== Tc00.1047053504113.20 – MYH7B protein, putative, Trypanosoma cruzi ==

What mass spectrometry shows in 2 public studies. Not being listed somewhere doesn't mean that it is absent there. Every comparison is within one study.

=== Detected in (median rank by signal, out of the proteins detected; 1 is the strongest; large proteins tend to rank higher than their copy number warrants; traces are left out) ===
• trypomastigotes — no. 640 of 3400 (1 study)
• amastigotes — no. 820 of 4700 (1 study)
• epimastigotes — no. 1200 of 7500 (1 study)
• cultured cells — no. 1300 of 1900 (1 study)